Title: DRE2 Fe-S cluster assembly protein DRE2 in Saccharomyces cerevisiae [P36152]

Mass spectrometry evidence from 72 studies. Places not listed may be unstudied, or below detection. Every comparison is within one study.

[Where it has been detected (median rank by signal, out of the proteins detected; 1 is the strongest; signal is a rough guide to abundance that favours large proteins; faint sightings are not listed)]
- cultured cells | #1200 of 3300 (63 studies, middle half 910 to 1600)

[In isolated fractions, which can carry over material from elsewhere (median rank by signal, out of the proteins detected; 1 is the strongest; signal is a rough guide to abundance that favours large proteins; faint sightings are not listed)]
- cultured cells, soluble fraction | #570 of 2700 (2 studies, 420 to 720)
- cultured cells, cytosol | #570 of 2600 (1 study)
- cultured cells, 78,000 g pellet | #740 of 2800 (1 study)
- cultured cells, nucleus | #810 of 3300 (1 study)
- cultured cells, chromatin | #920 of 4000 (1 study)

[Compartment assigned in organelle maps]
- cytosol | yeast cells

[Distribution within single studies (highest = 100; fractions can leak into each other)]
- fractions of cultured cells: 50 kDa filter retentate 100, 30 kDa filter retentate 58, 100 kDa filter retentate 43
- fractions of cultured cells: cytosol 100, 78,000 g pellet 52, 24,000 g pellet 35, 3,000 g pellet 31, down to 1,000 g pellet 25

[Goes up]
- Saccharomyces cerevisiae cells | 42 °C for 60 min vs 25 °C, Hsf1-depleted Msn2/4-deleted cells | 2.4x (n=3)
- Saccharomyces cerevisiae cells | Hsf1 depletion with Msn2/Msn4 deletion vs wild type, at 42 °C for 60 min | 1.8x (n=3)
- Saccharomyces cerevisiae anchor-away strain cells | 42 °C for 30 min vs 25 °C, Hsf1-depleted Msn2/4-deleted cells | 1.5x (n=3)
- Saccharomyces cerevisiae cells | 30 min recovery vs YPE growth, wild type | 2.9x (n=3)
- Saccharomyces cerevisiae cells | 2 h recovery vs YPE growth, wild type | 3.9x (n=3)
- Saccharomyces cerevisiae yeast cells grown in YPD medium | shaking vs static culture | 3.8x (n=3)
- haploid Saccharomyces cerevisiae cells grown in SCD medium | antimycin A vs no antimycin A, 20 h glucose starvation | 2.1x (n=4)

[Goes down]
- wild-type Saccharomyces cerevisiae cells grown in SCD medium | tunicamycin (4 h) vs untreated | 2.2x (n=4)
- wild-type Saccharomyces cerevisiae cells grown in SCD medium | tunicamycin (4 h) vs untreated, in rpn4 deletion cells | 2.2x (n=4)
- Saccharomyces cerevisiae cells grown in synthetic complete glucose medium | ups1Δ vs wild type | 2.2x (n=4)
- Saccharomyces cerevisiae cells | 37 °C for 60 min vs 25 °C, wild type | 1.7x (n=3)
- Saccharomyces cerevisiae cells | 42 °C for 60 min vs 25 °C, wild type | 2.3x (n=3)
- Saccharomyces cerevisiae BY4741 cells | 2 h glycerol at 37°C vs glucose, wild type | 3x (n=4)
- whole-cell homogenate of Saccharomyces cerevisiae (strain SSY122) cells grown in SCD medium | 8 mM DTT (2 h) vs untreated | 2.9x (n=3)
- whole-cell homogenate of Saccharomyces cerevisiae (strain SSY122) cells grown in SCD medium | 2 ug/ml tunicamycin (3 h) vs untreated | 3.2x (n=3)
- whole cells of Saccharomyces cerevisiae strain BY4741 | oleate vs glucose as carbon source | 1.7x (n=4)
- haploid Saccharomyces cerevisiae cells grown in SCD medium | glucose starvation in SC medium for 1 h vs exponential growth in glucose medium | 1.7x (n=4)
- haploid Saccharomyces cerevisiae cells grown in SCD medium | glucose starvation in SC medium for 20 h vs exponential growth in glucose medium | 2.6x (n=4)
- haploid Saccharomyces cerevisiae cells grown in SCD medium | prior heat shock vs no heat shock, 20 h glucose starvation | 1.6x (n=4)

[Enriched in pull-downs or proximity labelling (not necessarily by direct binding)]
- anti-GFP pull-downs from rapamycin-treated Saccharomyces cerevisiae cells | eGFP-Atg8 pull-down vs untagged control | 2.6x (n=4)

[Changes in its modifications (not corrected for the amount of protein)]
- S157 phosphorylation (P36152): Saccharomyces cerevisiae cells grown in synthetic dextrose complete medium | rapamycin for 1 h vs untreated, in npr1 deletion cells | 6.3x lower (n=3)
- S157 phosphorylation (P36152): Saccharomyces cerevisiae wild-type cells grown in synthetic dextrose complete medium | nitrogen starvation vs exponential growth, wild type | 1.6x lower (n=6)
- S158 phosphorylation (P36152): Saccharomyces cerevisiae cells grown in synthetic dextrose complete medium | rapamycin for 1 h vs untreated, in npr1 deletion cells | 1.8x lower (n=3)
- S158 phosphorylation (P36152): Saccharomyces cerevisiae cells grown in SD medium | 8 days of starvation vs exponential growth, both untreated | 2.6x higher (n=3)
- S158 phosphorylation (P36152): Saccharomyces cerevisiae wild-type cells grown in synthetic dextrose complete medium | nitrogen starvation vs exponential growth, wild type | 3.6x lower (n=6)
- S158 phosphorylation (P36152): Saccharomyces cerevisiae BY4741 cells | starvation vs exponential growth | 3.5x higher (n=2)
- S186 phosphorylation (P36152): Saccharomyces cerevisiae cells grown in synthetic dextrose complete medium | rapamycin for 1 h vs untreated, in npr1 deletion cells | 3x lower (n=3)
- S186 phosphorylation (P36152): Saccharomyces cerevisiae wild-type cells grown in synthetic dextrose complete medium | nitrogen starvation vs exponential growth, wild type | 1.9x lower (n=6)
- S206 phosphorylation (P36152): Saccharomyces cerevisiae cells grown in synthetic dextrose complete medium | rapamycin for 1 h vs untreated, in npr1 deletion cells | 2x lower (n=3)
- S206 phosphorylation (P36152): Saccharomyces cerevisiae cells grown in SD medium | PKA inhibitor vs untreated, in exponential growth | 3.2x lower (n=3)
- S206 phosphorylation (P36152): Saccharomyces cerevisiae cells grown in SD medium | 8 days of starvation vs exponential growth, both untreated | 6.9x lower (n=3)
- S206 phosphorylation (P36152): Saccharomyces cerevisiae cells grown in SD medium | heat shock vs exponential growth, both untreated | 2.8x lower (n=3)
- S206 phosphorylation (P36152): Saccharomyces cerevisiae BY4741 cells | starvation vs exponential growth | 4x lower (n=2)
- S283 phosphorylation (P36152): Saccharomyces cerevisiae cells grown in SD medium | 8 days of starvation vs exponential growth, both untreated | quantified only in exponential untreated (n=3)
- S283 phosphorylation (P36152): Saccharomyces cerevisiae BY4741 cells | starvation vs exponential growth | quantified only in Exponential (n=2)
- S315 phosphorylation (P36152): Saccharomyces cerevisiae wild-type cells grown in synthetic dextrose complete medium | nitrogen starvation vs exponential growth, wild type | 2x lower (n=6)